60S ribosomal protein L35a (RPL35A), Felis catus

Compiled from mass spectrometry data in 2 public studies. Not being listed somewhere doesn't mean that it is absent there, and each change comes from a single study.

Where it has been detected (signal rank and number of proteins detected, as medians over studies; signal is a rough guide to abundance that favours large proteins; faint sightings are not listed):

• oocytes | rank 550 of 3200 (1 study)
• connective tissue | rank 490 of 1800 (1 study)
• skeletal muscle | rank 690 of 2100 (1 study)